**Proteome of splenic CD4+ T cells from ApoE-deficient mice on a Western-type diet (rows 1–372 of 1489)**

CD4+ T cells were isolated by negative magnetic selection from the spleens of female apolipoprotein E-deficient mice. These mice develop atherosclerosis on a Western-type diet, which they received for six weeks. These are the control animals, which drank normal water, in a study of homoarginine supplementation, an amino acid linked to lower cardiovascular risk.

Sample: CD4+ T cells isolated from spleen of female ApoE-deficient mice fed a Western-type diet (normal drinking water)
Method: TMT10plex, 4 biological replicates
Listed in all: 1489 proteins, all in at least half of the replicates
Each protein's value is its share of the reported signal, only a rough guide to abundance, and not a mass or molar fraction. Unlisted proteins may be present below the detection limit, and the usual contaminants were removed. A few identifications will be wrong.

gene,protein name,amount (%)
Myh9,Myosin-9,2
Actg1,"Actin, cytoplasmic 2",1.7
H1-3,Histone H1.3,1.2
Lcp1,Plastin-2,1.1
H2bc7/Hist1h2bp/H2bc3/…,Histone H2B type 1-F/J/L,1
Flna,Filamin-A,0.94
Ncl,Nucleolin,0.94
Hspa8,Heat shock cognate 71 kDa protein,0.93
Msn,Moesin,0.88
Cfl1,Cofilin-1,0.84
Eno1,Alpha-enolase,0.79
Vim,Vimentin,0.75
H4c1,Histone H4,0.74
Lmnb1,Lamin-B1,0.73
Coro1a,Coronin-1A,0.71
Pkm,Pyruvate kinase PKM,0.67
Eef1a1,Elongation factor 1-alpha 1,0.59
Anxa6,Annexin A6,0.58
Tln1,Talin-1,0.57
Hsp90aa1,Heat shock protein HSP 90-alpha,0.56
Hsp90ab1,Heat shock protein HSP 90-beta,0.54
Eef2,Elongation factor 2,0.53
Atp5f1b,"ATP synthase F(1) complex catalytic subunit beta, mitochondrial",0.52
Ppia,Peptidyl-prolyl cis-trans isomerase A,0.52
Atp5f1a,"ATP synthase F(1) complex subunit alpha, mitochondrial",0.48
Gapdh,Glyceraldehyde-3-phosphate dehydrogenase,0.48
Actn4,Alpha-actinin-4,0.47
H1-5,Histone H1.5,0.47
Hnrnpu,Heterogeneous nuclear ribonucleoprotein U,0.43
Hspd1,"60 kDa heat shock protein, mitochondrial",0.43
Samhd1,Deoxynucleoside triphosphate triphosphohydrolase SAMHD1,0.43
Hnrnpa2b1,Heterogeneous nuclear ribonucleoproteins A2/B1,0.42
Mdh1,"Malate dehydrogenase, cytoplasmic",0.42
Aldoa,Fructose-bisphosphate aldolase A,0.41
Pgk1,Phosphoglycerate kinase 1,0.4
Hnrnpk,Heterogeneous nuclear ribonucleoprotein K,0.4
Hist2h2aa1/H2ac20/H2aj/…,Histone H2A type 2-A,0.39
Tuba1b/Tuba1a/Tuba1c/…,Tubulin alpha-1B chain,0.38
Psme1,Proteasome activator complex subunit 1,0.38
Tubb5,Tubulin beta-5 chain,0.38
Pfn1,Profilin-1,0.38
Mdh2,"Malate dehydrogenase, mitochondrial",0.37
Ldha,L-lactate dehydrogenase A chain,0.37
Prdx1,Peroxiredoxin-1,0.36
Rps27a/Uba52/Ubb/…,Ubiquitin-ribosomal protein eS31 fusion protein,0.36
Anp32a,Acidic leucine-rich nuclear phosphoprotein 32 family member A,0.35
Hnrnpa3,Heterogeneous nuclear ribonucleoprotein A3,0.34
Ddx5,Probable ATP-dependent RNA helicase DDX5,0.34
Gimap4,GTPase IMAP family member 4,0.34
Macroh2a1,Core histone macro-H2A.1,0.34
Taldo1,Transaldolase,0.33
Pdia3,Protein disulfide-isomerase A3,0.33
H3c2/H3c1,Histone H3.2,0.32
Slc25a5,ADP/ATP translocase 2,0.32
Hnrnpm,Heterogeneous nuclear ribonucleoprotein M,0.32
Hnrnpd,Heterogeneous nuclear ribonucleoprotein D0,0.31
Il16,Pro-interleukin-16,0.31
Hp1bp3,Heterochromatin protein 1-binding protein 3,0.3
Tpm3-rs7,"Tropomyosin 3, related sequence 7",0.3
Arhgdib,Rho GDP-dissociation inhibitor 2,0.3
Stip1,Stress-induced-phosphoprotein 1,0.3
Cap1,Adenylyl cyclase-associated protein 1,0.29
Actn1,Alpha-actinin-1,0.29
Stat1,Signal transducer and activator of transcription 1,0.29
Ywhaz,14-3-3 protein zeta/delta,0.28
Nme2,Nucleoside diphosphate kinase B,0.28
Gstp1/Gstp2,Glutathione S-transferase P 1,0.28
Hmgb1,High mobility group protein B1,0.27
Uba1,Ubiquitin-like modifier-activating enzyme 1,0.27
Ywhae,14-3-3 protein epsilon,0.27
Hnrnpa0,Heterogeneous nuclear ribonucleoprotein A0,0.26
Npm1,Nucleophosmin,0.26
Set,Protein SET,0.26
Rps2,Small ribosomal subunit protein uS5,0.25
Lta4h,Leukotriene A-4 hydrolase,0.25
Cotl1,Coactosin-like protein,0.25
Srsf1,Serine/arginine-rich splicing factor 1,0.25
Hnrnpf,Heterogeneous nuclear ribonucleoprotein F,0.25
Ptprc,Receptor-type tyrosine-protein phosphatase C,0.25
Ifi47,GTP-binding protein,0.25
Tkt,Transketolase,0.25
Sptan1,"Spectrin alpha chain, non-erythrocytic 1",0.24
Actr3,Actin-related protein 3,0.24
Capzb,F-actin-capping protein subunit beta,0.24
Eif4a1,Eukaryotic initiation factor 4A-I,0.23
Calr,Calreticulin,0.23
Ahcy,Adenosylhomocysteinase,0.23
Akr1b1,Aldo-keto reductase family 1 member B1,0.23
Tcof1,Treacle protein,0.23
Wdr1,WD repeat-containing protein 1,0.23
Cct8,T-complex protein 1 subunit theta,0.22
Hnrnpl,Heterogeneous nuclear ribonucleoprotein L,0.22
Vcp,Transitional endoplasmic reticulum ATPase,0.22
Rps19,Small ribosomal subunit protein eS19,0.22
Pcbp1,Poly(rC)-binding protein 1,0.22
Rps3,Small ribosomal subunit protein uS3,0.22
Pabpc1,Polyadenylate-binding protein 1,0.21
Tmsb10/Tmsb4x,Thymosin beta-10,0.21
Hspa9,"Stress-70 protein, mitochondrial",0.21
Hmgb2,High mobility group protein B2,0.21
Nop56,Nucleolar protein 56,0.21
Rpl7,Large ribosomal subunit protein uL30,0.21
Trim28,Transcription intermediary factor 1-beta,0.2
Rps3a,Small ribosomal subunit protein eS1,0.2
Iqgap1,Ras GTPase-activating-like protein IQGAP1,0.2
Tagln2,Transgelin-2,0.2
Dock2,Dedicator of cytokinesis protein 2,0.2
Cs,"Citrate synthase, mitochondrial",0.2
Sptbn1,"Spectrin beta chain, non-erythrocytic 1",0.2
H1-1,Histone H1.1,0.2
Atic,Bifunctional purine biosynthesis protein ATIC,0.19
Rpl6,Large ribosomal subunit protein eL6,0.19
Arpc2,Actin-related protein 2/3 complex subunit 2,0.19
Rpsa,Small ribosomal subunit protein uS2,0.19
Cct4,T-complex protein 1 subunit delta,0.19
Numa1,Nuclear mitotic apparatus protein 1,0.19
Ddx21,Nucleolar RNA helicase 2,0.18
Rpl4,Large ribosomal subunit protein uL4,0.18
Hnrnpab,Heterogeneous nuclear ribonucleoprotein A/B,0.18
Sub1,Activated RNA polymerase II transcriptional coactivator p15,0.18
Ran/Rasl2-9,GTP-binding nuclear protein Ran,0.18
Lbr,Delta(14)-sterol reductase LBR,0.18
Acaa2,"3-ketoacyl-CoA thiolase, mitochondrial",0.18
Hspe1,"10 kDa heat shock protein, mitochondrial",0.18
Cdc42,Cell division control protein 42 homolog,0.18
Lasp1,LIM and SH3 domain protein 1,0.18
Acta1/Actc1/Actg2/…,"Actin, alpha skeletal muscle",0.18
Cyrib,CYFIP-related Rac1 interactor B,0.18
Rps4x,Small ribosomal subunit protein eS4,0.18
Hnrnpc,Heterogeneous nuclear ribonucleoproteins C1/C2,0.17
Clic1,Chloride intracellular channel protein 1,0.17
H2-D1/H2-L,"H-2 class I histocompatibility antigen, D-B alpha chain",0.17
Rpl24,Large ribosomal subunit protein eL24,0.17
Ube2n,Ubiquitin-conjugating enzyme E2 N,0.17
Prdx6,Peroxiredoxin-6,0.17
Lsp1,Lymphocyte-specific protein 1,0.17
Sh3kbp1,SH3 domain-containing kinase-binding protein 1,0.17
Arpc1b,Actin-related protein 2/3 complex subunit 1B,0.17
Tufm,"Elongation factor Tu, mitochondrial",0.16
Aco2,"Aconitate hydratase, mitochondrial",0.16
Ezr,Ezrin,0.16
Rack1,Small ribosomal subunit protein RACK1,0.16
Hspa5,Endoplasmic reticulum chaperone BiP,0.16
Bin2,Bridging integrator 2,0.16
Cct6a,T-complex protein 1 subunit zeta,0.16
Hadha,"Trifunctional enzyme subunit alpha, mitochondrial",0.16
Rplp0,Large ribosomal subunit protein uL10,0.16
Hnrnpa1,Heterogeneous nuclear ribonucleoprotein A1,0.16
Dek,Protein DEK,0.16
Ass1,Argininosuccinate synthase,0.16
H1-2,Histone H1.2,0.16
Rps12,Small ribosomal subunit protein eS12,0.16
Hcls1,Hematopoietic lineage cell-specific protein,0.16
Myl6,Myosin light polypeptide 6,0.15
Khsrp,Far upstream element-binding protein 2,0.15
Rps13,Small ribosomal subunit protein uS15,0.15
Calm3/Calm2/Calm1,Calmodulin-3,0.15
Psme2,Proteasome activator complex subunit 2,0.15
Cnn2,Calponin-2,0.14
Sfpq,"Splicing factor, proline- and glutamine-rich",0.14
Myl12b,Myosin regulatory light chain 12B,0.14
Vdac1,Non-selective voltage-gated ion channel VDAC1,0.14
Tpi1,Triosephosphate isomerase,0.14
H2az2/H2az1,Histone H2A.V,0.14
Pyhin1/Ifi214,Pyrin and HIN domain-containing protein 1,0.14
Eef1d,Elongation factor 1-delta,0.14
Rps18,Small ribosomal subunit protein uS13,0.14
Tcp1,T-complex protein 1 subunit alpha,0.14
Dpysl2,Dihydropyrimidinase-related protein 2,0.14
Pdcd6ip,Programmed cell death 6-interacting protein,0.14
Cct7,T-complex protein 1 subunit eta,0.14
Dhx9,ATP-dependent RNA helicase A,0.14
Sri,Sorcin,0.13
Sod1,Superoxide dismutase [Cu-Zn],0.13
Rpl7a,Large ribosomal subunit protein eL8,0.13
Arhgdia,Rho GDP-dissociation inhibitor 1,0.13
Cct2,T-complex protein 1 subunit beta,0.13
Rps9,Small ribosomal subunit protein uS4,0.13
Park7,Parkinson disease protein 7 homolog,0.13
Rps6,Small ribosomal subunit protein eS6,0.13
Eif5a/Eif5a2,Eukaryotic translation initiation factor 5A-1,0.13
Sp100,Nuclear autoantigen Sp-100,0.13
Anxa5,Annexin A5,0.13
Tubb4b/Tubb4a,Tubulin beta-4B chain,0.13
Rbbp4,Histone-binding protein RBBP4,0.13
Rpl10a,Large ribosomal subunit protein uL1,0.13
Cbr1,Carbonyl reductase [NADPH] 1,0.13
Rps25,Small ribosomal subunit protein eS25,0.13
Cbx3,Chromobox protein homolog 3,0.13
Rpl12,Large ribosomal subunit protein uL11,0.13
Rac2,Ras-related C3 botulinum toxin substrate 2,0.12
Tpr,Nucleoprotein TPR,0.12
Kpnb1,Importin subunit beta-1,0.12
Sh3bgrl3,SH3 domain-binding glutamic acid-rich-like protein 3,0.12
Stk4,Serine/threonine-protein kinase 4,0.12
Nsfl1c,NSFL1 cofactor p47,0.12
H1-4,Histone H1.4,0.12
Snu13,NHP2-like protein 1,0.12
Cox4i1,"Cytochrome c oxidase subunit 4 isoform 1, mitochondrial",0.12
Txn,Thioredoxin,0.12
Ube2i,SUMO-conjugating enzyme UBC9,0.12
Cct3,T-complex protein 1 subunit gamma,0.12
Lgals1,Galectin-1,0.12
Psma3,Proteasome subunit alpha type-3,0.12
Rps11,Small ribosomal subunit protein uS17,0.12
Sf3b1,Splicing factor 3B subunit 1,0.12
Prdx5,"Peroxiredoxin-5, mitochondrial",0.12
Acat1,"Acetyl-CoA acetyltransferase, mitochondrial",0.12
Fubp1,Far upstream element-binding protein 1,0.12
Ddx39b/Ddx39a,Spliceosome RNA helicase Ddx39b,0.12
Hspa4,Heat shock 70 kDa protein 4,0.12
Vasp,Vasodilator-stimulated phosphoprotein,0.12
Hnrnpul2,Heterogeneous nuclear ribonucleoprotein U-like protein 2,0.12
P4hb,Protein disulfide-isomerase,0.12
Psma7/Psma8,Proteasome subunit alpha type-7,0.12
Hdgf,Hepatoma-derived growth factor,0.11
Rab11b/Rab11a,Ras-related protein Rab-11B,0.11
Eef1g,Elongation factor 1-gamma,0.11
Gpi,Glucose-6-phosphate isomerase,0.11
Prdx2,Peroxiredoxin-2,0.11
Nans,N-acetylneuraminate-9-phosphate synthase,0.11
Glud1,"Glutamate dehydrogenase 1, mitochondrial",0.11
Ptges3,Prostaglandin E synthase 3,0.11
Snrnp200,U5 small nuclear ribonucleoprotein 200 kDa helicase,0.11
Sun2,SUN domain-containing protein 2,0.11
Actr2,Actin-related protein 2,0.11
Pgam1,Phosphoglycerate mutase 1,0.11
Canx,Calnexin,0.11
Rpl23,Large ribosomal subunit protein uL14,0.11
Arhgap45,Rho GTPase-activating protein 45,0.11
Grap2,GRB2-related adaptor protein 2,0.11
Ppib,Peptidyl-prolyl cis-trans isomerase B,0.11
Hnrnpr,Heterogeneous nuclear ribonucleoprotein R,0.11
Vdac2,Non-selective voltage-gated ion channel VDAC2,0.11
Tardbp,TAR DNA-binding protein 43,0.1
Limd2,LIM domain-containing protein 2,0.1
Acin1,Apoptotic chromatin condensation inducer in the nucleus,0.1
Fus,RNA-binding protein FUS,0.1
Arpc5,Actin-related protein 2/3 complex subunit 5,0.1
Banf1,Barrier-to-autointegration factor,0.1
Prkar1a,cAMP-dependent protein kinase type I-alpha regulatory subunit,0.1
Arhgef1,Rho guanine nucleotide exchange factor 1,0.1
Pak2,Serine/threonine-protein kinase PAK 2,0.1
Fmnl1,Formin-like protein 1,0.1
Psma5,Proteasome subunit alpha type-5,0.1
Rpl13a,Large ribosomal subunit protein uL13,0.1
Tmpo,"Lamina-associated polypeptide 2, isoforms beta/delta/epsilon/gamma",0.1
Anxa11,Annexin A11,0.1
Phgdh,D-3-phosphoglycerate dehydrogenase,0.1
Dars1,"Aspartate--tRNA ligase, cytoplasmic",0.1
Crip1,Cysteine-rich protein 1,0.099
Rpl18,Large ribosomal subunit protein eL18,0.099
Slc25a12,"Electrogenic aspartate/glutamate antiporter SLC25A12, mitochondrial",0.098
Ssb,Lupus La protein homolog,0.098
Atp5pf,"ATP synthase peripheral stalk subunit F6, mitochondrial",0.098
Erh,Enhancer of rudimentary homolog,0.098
Cox5a,"Cytochrome c oxidase subunit 5A, mitochondrial",0.097
Rpl5,Large ribosomal subunit protein uL18,0.097
Rpl3,Large ribosomal subunit protein uL3,0.097
S100a13,Protein S100-A13,0.097
Esyt1,Extended synaptotagmin-1,0.097
Gnai2,Guanine nucleotide-binding protein G(i) subunit alpha-2,0.097
Arf1/Arf3/Arf2,ADP-ribosylation factor 1,0.096
Sp110,Sp110 nuclear body protein,0.096
Dnajc9,DnaJ homolog subfamily C member 9,0.096
Rpl17,Large ribosomal subunit protein uL22,0.096
Prdx3,"Thioredoxin-dependent peroxide reductase, mitochondrial",0.096
Nono,Non-POU domain-containing octamer-binding protein,0.095
Csk,Tyrosine-protein kinase CSK,0.095
Ptbp1,Polypyrimidine tract-binding protein 1,0.094
H2bu2/H2bc26,H2B.U histone 2,0.094
Serbp1,SERPINE1 mRNA-binding protein 1,0.094
Ywhab,14-3-3 protein beta/alpha,0.094
Pdcd4,Programmed cell death protein 4,0.093
Slc25a3,Solute carrier family 25 member 3,0.093
Srsf7,Serine/arginine-rich splicing factor 7,0.093
Rplp2,Large ribosomal subunit protein P2,0.092
Pebp1,Phosphatidylethanolamine-binding protein 1,0.092
Hmga1,High mobility group protein HMG-I/HMG-Y,0.091
Plec,Plectin,0.091
Pcbp2,Poly(rC)-binding protein 2,0.091
Rpl28,Large ribosomal subunit protein eL28,0.091
Hsp90b1,Endoplasmin,0.09
Rps5,Small ribosomal subunit protein uS7,0.09
Sf3b3,Splicing factor 3B subunit 3,0.089
Etfb,Electron transfer flavoprotein subunit beta,0.089
Atp5po,"ATP synthase peripheral stalk subunit OSCP, mitochondrial",0.088
Rpl36,Large ribosomal subunit protein eL36,0.088
Ddx17,Probable ATP-dependent RNA helicase DDX17,0.088
Rps8,Small ribosomal subunit protein eS8,0.088
Rpl23a,Large ribosomal subunit protein uL23,0.088
Eef1b,Elongation factor 1-beta,0.088
Capza1,F-actin-capping protein subunit alpha-1,0.087
Prpf8,Pre-mRNA-processing-splicing factor 8,0.087
Ppid,Peptidyl-prolyl cis-trans isomerase D,0.087
Top2b,DNA topoisomerase 2-beta,0.087
Cct5,T-complex protein 1 subunit epsilon,0.087
Hk1,Hexokinase-1,0.087
Uqcrc2,"Cytochrome b-c1 complex subunit 2, mitochondrial",0.086
Rps17,Small ribosomal subunit protein eS17,0.086
Elmo1,Engulfment and cell motility protein 1,0.085
Thumpd1,THUMP domain-containing protein 1,0.085
U2af2,Splicing factor U2AF 65 kDa subunit,0.084
Alyref,THO complex subunit 4,0.083
Rpl14,Large ribosomal subunit protein eL14,0.082
Rpl13,Large ribosomal subunit protein eL13,0.082
Idh3a,"Isocitrate dehydrogenase [NAD] subunit alpha, mitochondrial",0.082
Uqcrc1,"Cytochrome b-c1 complex subunit 1, mitochondrial",0.082
Cndp2,Cytosolic non-specific dipeptidase,0.082
Ptpn6,Tyrosine-protein phosphatase non-receptor type 6,0.082
Nasp,Nuclear autoantigenic sperm protein,0.082
Supt16h,FACT complex subunit SPT16,0.081
Dnajc8,DnaJ homolog subfamily C member 8,0.081
Mtpn,Myotrophin,0.081
Eif4a3,Eukaryotic initiation factor 4A-III,0.081
Rpl27a,Large ribosomal subunit protein uL15,0.081
Coro7,Coronin-7,0.08
Smc1a,Structural maintenance of chromosomes protein 1A,0.08
Rpl29,Large ribosomal subunit protein eL29,0.08
Ywhah,14-3-3 protein eta,0.079
Eif3a,Eukaryotic translation initiation factor 3 subunit A,0.079
Tap2,Antigen peptide transporter 2,0.079
Phb1,Prohibitin 1,0.079
Rcc2,Protein RCC2,0.078
Pdhb,"Pyruvate dehydrogenase E1 component subunit beta, mitochondrial",0.078
Nt5c,"5'(3')-deoxyribonucleotidase, cytosolic type",0.078
Sae1,SUMO-activating enzyme subunit 1,0.078
Stk24,Serine/threonine-protein kinase 24,0.077
Psip1,PC4 and SFRS1-interacting protein,0.077
Rpl11,Large ribosomal subunit protein uL5,0.077
Cox5b,"Cytochrome c oxidase subunit 5B, mitochondrial",0.076
Scp2,Sterol carrier protein 2,0.076
Tuba4a,Tubulin alpha-4A chain,0.076
Rhoa/Rhoc,Transforming protein RhoA,0.076
Atp5pd,"ATP synthase peripheral stalk subunit d, mitochondrial",0.076
Zap70,Tyrosine-protein kinase ZAP-70,0.076
Arpc4,Actin-related protein 2/3 complex subunit 4,0.076
Hadhb,"Trifunctional enzyme subunit beta, mitochondrial",0.076
Rpl27,Large ribosomal subunit protein eL27,0.076
Ppp2r1a,Serine/threonine-protein phosphatase 2A 65 kDa regulatory subunit A alpha isoform,0.075
Ndufa4,Cytochrome c oxidase subunit NDUFA4,0.075
Rad23b,UV excision repair protein RAD23 homolog B,0.074
Ssrp1,FACT complex subunit SSRP1,0.073
Psmd13,26S proteasome non-ATPase regulatory subunit 13,0.073
Septin1,Septin-1,0.072
Matr3,Matrin-3,0.072
Vars1,Valine--tRNA ligase,0.072
Ppa1,Inorganic pyrophosphatase,0.072
Cycs,"Cytochrome c, somatic",0.072
Apex1,DNA repair nuclease/redox regulator APEX1,0.072
Pgm2,Phosphopentomutase,0.072
Rps20,Small ribosomal subunit protein uS10,0.071
Lmnb2,Lamin-B2,0.071
Ywhag,14-3-3 protein gamma,0.071
Gatd3,"Glutamine amidotransferase-like class 1 domain-containing protein 3, mitochondrial",0.071
Chmp4b,Charged multivesicular body protein 4b,0.071
Fkbp4,Peptidyl-prolyl cis-trans isomerase FKBP4,0.07
Immt,MICOS complex subunit Mic60,0.07
Ppp1ca,Serine/threonine-protein phosphatase PP1-alpha catalytic subunit,0.07
Psmb9,Proteasome subunit beta type-9,0.07
Ddx1,ATP-dependent RNA helicase DDX1,0.07
Gdi2,Rab GDP dissociation inhibitor beta,0.069
Gmfg,Glia maturation factor gamma,0.069
Smarcc2,SWI/SNF complex subunit SMARCC2,0.068
Rps7,Small ribosomal subunit protein eS7,0.068
Psmb1,Proteasome subunit beta type-1,0.067
Dld,"Dihydrolipoyl dehydrogenase, mitochondrial",0.067
Mybbp1a,Myb-binding protein 1A,0.066
Stk10,Serine/threonine-protein kinase 10,0.066
Sumo2,Small ubiquitin-related modifier 2,0.066
Eif3f,Eukaryotic translation initiation factor 3 subunit F,0.066
Arhgap1,Rho GTPase-activating protein 1,0.066

The top of the list is dominated by actin cytoskeleton proteins typical of lymphocytes: non-muscle myosin-9, cytoplasmic actin, L-plastin (Lcp1), coronin-1A, cofilin and moesin. Linker and core histones also rank highly, as expected for small resting T cells with little cytoplasm.